Rin3 Ras and Rab interactor 3 in Mus musculus

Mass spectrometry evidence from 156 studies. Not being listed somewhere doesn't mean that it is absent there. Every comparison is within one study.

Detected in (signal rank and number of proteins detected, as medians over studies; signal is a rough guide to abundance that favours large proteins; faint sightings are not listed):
* IMG microglial cells; no. 660 of 8100 (1 study)
* blood myeloid cells; no. 850 of 6000 (1 study)
* spleen T cells; no. 730 of 3300 (1 study)
* AML cells; no. 1300 of 5600 (1 study)
* mast cells; no. 1500 of 6600 (1 study)
* blood progenitor cells; no. 1700 of 8300 (1 study)
* peritoneal mast cells; no. 1400 of 4700 (1 study)
* B cells; no. 1700 of 6800 (2 studies, 1500 to 1800)
* natural killer cells; no. 1400 of 4600 (2 studies, 790 to 2000)
* lung neutrophils; no. 1300 of 4000 (2 studies, 1200 to 1500)
* bone marrow monocytes; no. 1400 of 4100 (1 study)
* blood basophils; no. 1400 of 3700 (1 study)
* bone marrow neutrophils; no. 1600 of 4000 (3 studies, 1200 to 2600)
* bone marrow-derived dendritic cells; no. 1400 of 3200 (1 study)
* immortalized bone marrow-derived macrophages; no. 1700 of 4300 (2 studies, 340 to 3100)
* glomerular endothelial cells; no. 1700 of 4000 (1 study)
* Hoxb8-derived neutrophils; no. 1700 of 3900 (1 study)
* MutuDC cells; no. 2200 of 6400 (1 study)
* peritoneal exudate cells; no. 1900 of 4700 (1 study)
* activated CD4+ T cells; no. 1900 of 4600 (2 studies, 1700 to 2100)
* lung; no. 2300 of 6300 (13 studies, middle half 2000 to 2800)
* glomeruli; no. 2900 of 9700 (1 study)
* liver endothelial cells; no. 1900 of 4100 (1 study)
* liver sinusoidal endothelial cells; no. 2500 of 6500 (1 study)
* Hoxb8 progenitor cells; no. 2100 of 4800 (1 study)
* spleen B cells; no. 2400 of 5900 (2 studies, 2300 to 2500)
* spinal cord macrophages; no. 2900 of 8400 (1 study)
* naive CD4+ T cells; no. 2000 of 3800 (3 studies, 1700 to 2200)
* bone marrow inflammatory monocytes; no. 2700 of 6700 (1 study)
* alveolar macrophages; no. 2100 of 4000 (1 study)
* lineage-negative bone marrow cells; no. 2100 of 4000 (1 study)
* induced regulatory T cells; no. 2100 of 3800 (1 study)
* lymph node T cells; no. 2800 of 7000 (1 study)
* heart; no. 2500 of 5300 (2 studies, 1800 to 3100)
* naive CD8+ T cells; no. 2400 of 4700 (2 studies, 1700 to 3000)
* synovial fluid cells; no. 1900 of 3100 (1 study)
* podocytes; no. 3000 of 7400 (1 study)
* kidney glomerulus; no. 3300 of 8800 (1 study)
* Ba/F3 cells; no. 2500 of 4900 (1 study)
* CD8+ T cells; no. 2900 of 6700 (8 studies, middle half 1600 to 3300)
* forearm bone; no. 2900 of 6400 (1 study)
* marginal zone B cells; no. 2600 of 4900 (1 study)
* splenic marginal zone B cells; no. 2600 of 4900 (1 study)
* pelvis; no. 2900 of 6100 (1 study)
* Th17 cells; no. 2900 of 6000 (1 study)
* leukemia stem cells; no. 2900 of 6100 (2 studies, 2200 to 3600)
* spleen; no. 3200 of 7400 (8 studies, middle half 2800 to 3800)
* bone marrow; no. 3300 of 7600 (2 studies, 3300 to 3400)
* iKras PDAC cells; no. 2800 of 5100 (1 study)
* CD4+ T cells; no. 3300 of 7100 (6 studies, 1900 to 4100)
* glomerulus; no. 3400 of 7400 (2 studies, 2900 to 3800)
* fetal liver HSPCs; no. 2500 of 3800 (1 study)
* diaphragm; no. 3200 of 6100 (1 study)
* calvaria; no. 2700 of 4600 (1 study)
* right ventricle; no. 2900 of 5100 (1 study)
* microglia; no. 3200 of 6300 (7 studies, 1900 to 4600)
* left ventricle; no. 2900 of 5100 (2 studies, 2900 to 3000)
* bEnd.3 cells; no. 3000 of 5300 (2 studies, 2800 to 3200)
* femur; no. 3300 of 6200 (1 study)
* activated splenocytes; no. 3000 of 5000 (1 study)
* preosteoclasts; no. 3200 of 5600 (1 study)
* splenic red pulp macrophages; no. 3400 of 6400 (1 study)
* mIMCD3 cells; no. 3200 of 5400 (1 study)
* right atrium; no. 3200 of 5500 (1 study)
* left atrium; no. 3200 of 5500 (1 study)
* MH22a cells; no. 3400 of 6300 (1 study)
* T cells; no. 3300 of 5700 (2 studies, 2000 to 4600)
* peritoneal macrophages; no. 3600 of 6800 (1 study)
* T-cell blasts; no. 2800 of 4100 (1 study)
* activated B cells; no. 4000 of 7800 (2 studies, 3600 to 4400)
* γδT17 cells; no. 3600 of 6100 (1 study)
* liver; no. 3800 of 6600 (23 studies, middle half 3000 to 4100)
* B16-F10 cells; no. 4000 of 7400 (1 study)
* bone marrow-derived macrophages; no. 4400 of 8000 (2 studies, 3900 to 4800)
* lung adenocarcinoma cells; no. 3700 of 5500 (1 study)
* thymus; no. 4500 of 8000 (1 study)
* cytotoxic T cells; no. 4100 of 6800 (3 studies, 3200 to 4700)
* hepatocytes; no. 4500 of 7700 (2 studies, 3800 to 5200)
* Hepa 1-6 cells; no. 4500 of 7800 (1 study)
* Th2 cells; no. 4300 of 7200 (2 studies, 4000 to 4700)
* brown adipose tissue; no. 4300 of 6600 (2 studies, 3400 to 5300)
* kidney; no. 4300 of 6400 (4 studies, 3400 to 5000)
* somites; no. 4900 of 7800 (1 study)
* cultured microglia; no. 4600 of 7000 (1 study)
* muscle stem cells; no. 4700 of 6900 (1 study)
* visceral adipose tissue; no. 5300 of 8700 (1 study)
* subcutaneous adipose tissue; no. 5300 of 8700 (1 study)
* anterior presomitic mesoderm; no. 5100 of 7800 (1 study)
* posterior presomitic mesoderm; no. 5100 of 7800 (1 study)
* embryonic fibroblasts; no. 5200 of 7900 (2 studies, 4700 to 5700)
* gonadal white adipocytes; no. 5300 of 7600 (1 study)
* brain; no. 7000 of 11000 (1 study)

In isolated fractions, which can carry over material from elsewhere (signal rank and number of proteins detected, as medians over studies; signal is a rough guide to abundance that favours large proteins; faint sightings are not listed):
* bone marrow, cytoplasm; no. 2100 of 7300 (1 study)

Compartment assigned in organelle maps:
* cytoplasm; liver

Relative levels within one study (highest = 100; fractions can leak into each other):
* glomerular endothelial cells 100, mesangial cells 30, podocytes 16
* microglia 100, cultured microglia 44, BV-2 cells 21
* liver 100, kidney 76, brain 32
* lung 100, spleen 45, bone marrow 42, liver 30, down to stomach 10

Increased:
* MYCi361 vs untreated, both activated, in primary B cells from mouse lymph nodes: 2.7× (n=3)
* quizartinib (24 h) vs untreated, in mouse Ba/F3 cells expressing FLT3-ITD with the insertion in the tyrosine kinase domain: 2× (n=4)
* LPS plus dexamethasone vs LPS alone (24 h), in bone marrow-derived macrophages differentiated in vitro with M-CSF from C57BL/6J mice: 2.4× (n=4)
* FOXK1 overexpression vs empty vector, both activated with CD3/CD28 for 48 h, in primary CD4+ T cells from mice transduced with a Foxk1 vector vs primary CD4+ T cells from mice transduced with an empty vector: 1.7× (n=4)
* day 4 neutrophils vs day 0 progenitors, control cells, in neutrophils differentiated from mouse Hoxb8 cells for 4 days vs mouse Hoxb8 cell-derived progenitors, before differentiation: 1.6× (n=3)
* 32 °C vs 37 °C, both in 350 mOsm/l medium, in quiescent primary lung fibroblasts from mice, grown to confluence in culture: 1.4× (n=2)
* cerulein-induced acute pancreatitis vs sham, in pancreas of mice: 2.2× (n=6)
* Pkp2 conditional knockout vs control, in right ventricle of mice: 1.6× (n=5)
* spared nerve injury vs sham surgery, 14 days after, in sciatic nerve of 4-week-old male mice: 1.5× (n=6)
* imiquimod with vehicle gel vs vehicle gel only, in back skin of adult mice: 1.6× (n=6)
* 4 weeks vs 1 week of age, in spleen of C57BL/6J mice: 2.1× (n=10)

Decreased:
* LPS + IL-4 stimulation vs naive, in primary B cells from mouse lymph nodes, activated in culture: 6.8× (n=3)
* activated vs naive, in primary B cells from mouse lymph nodes: 8.3× (n=3)
* LPS and IL-4 (24 h) vs naive, in CD19+ B cells sorted from lymph nodes of adult C57BL/6 mice: 4.2× (n=3)
* anti-CD40 + IL-4 (40 h) vs naive, in B cells purified from lymph nodes of adult C57BL/6 mice: 5× (n=3)
* anti-IgM (40 h) vs naive, in B cells purified from lymph nodes of adult C57BL/6 mice: 2.9× (n=3)
* anti-IgM + anti-CD40 (40 h) vs naive, in B cells purified from lymph nodes of adult C57BL/6 mice: 4.2× (n=3)
* anti-IgM + anti-CD40 + IL-4 (40 h) vs naive, in B cells purified from lymph nodes of adult C57BL/6 mice: 12× (n=3)
* anti-IgM + IL-4 (40 h) vs naive, in B cells purified from lymph nodes of adult C57BL/6 mice: 8.8× (n=3)
* Compound 27 Elovl1 inhibitor (7 days) vs vehicle, in membrane fraction of bone marrow cells from INR leukemic mice co-cultured with bone marrow endothelial cells: 2× (n=3)
* CD3/CD28 activation for 24 h vs non-stimulated, empty vector, in primary CD4+ T cells from mice transduced with an empty vector: 2.4× (n=4)
* CD3/CD28 activation for 48 h vs non-stimulated, empty vector, in primary CD4+ T cells from mice transduced with an empty vector: 2.8× (n=4)
* CD3/CD28 stimulation for 48 h vs not stimulated, Foxk1 knockout, in CD8+ T cells from wild-type mice: 2× (n=4)
* CYLD-deficient vs wild-type, day 3 of reprogramming, in mouse embryonic fibroblasts and early iPSC colonies during reprogramming with Yamanaka factors: 1.6× (n=3)
* hepatocyte-specific Atg7 knockout vs control, in cytoplasmic fraction of livers from 3-month-old C57BL/6 mice: 2.4×
* hepatocyte Atg7 knockout with p62 S351A vs control, in cytoplasmic fraction of livers from 3-month-old C57BL/6 mice: 3×

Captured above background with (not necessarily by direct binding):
* LysoTag lysosome IP vs mock IP, in anti-HA pull-downs from homozygous VPS35 D620N knock-in mouse embryonic fibroblasts: 5.3× (n=6)

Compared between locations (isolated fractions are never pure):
* cTECs vs mTECs, in Mus musculus: 1.8× lower (n=3)
* kidney vs brain, in Mus musculus: 2.3× higher (n=2)
* liver vs brain, in Mus musculus: 3.1× higher (n=2)
* lung vs liver, ZT7, in Mus musculus nuclear extract: 2.5× higher (n=3)
* lung vs liver, ZT10, in Mus musculus nuclear extract: 2× higher (n=3)
* mesangial cells vs endothelial cells, in Mus musculus: 3.3× lower (n=5)
* pDC vs cDC2, in Mus musculus: 3.1× lower (n=4)
* podocytes vs endothelial cells, in Mus musculus: 6.2× lower (n=5)
* TIS vs parental cell lysate, in Mus musculus T-cell blasts: 11× higher (n=3)
* exosomes vs parental cell lysate, in Mus musculus T-cell blasts: 9× higher (n=3)
* TIS vs parental cell lysate, in Mus musculus T-cell blasts: 4.2× higher (n=3)
* exosomes vs parental cell lysate, in Mus musculus T-cell blasts: 5.7× higher (n=3)
* thymus vs spleen, in Mus musculus: 4.3× lower (n=3)

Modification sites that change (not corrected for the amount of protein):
* S411 phosphorylation (P59729): EPO vs untreated, wild-type JAK2, in mouse Ba/F3 pro-B cells expressing JAK2: 1.6× higher (n=4)
* S481 phosphorylation (P59729): EPO vs untreated, wild-type JAK2, in mouse Ba/F3 pro-B cells expressing JAK2: 2.1× lower (n=4)
* S872 phosphorylation (UID43136): 0.1 Gy X-rays vs unirradiated, 0.5 h after irradiation, in mouse IB10 embryonic stem cells: 1.6× lower (n=6)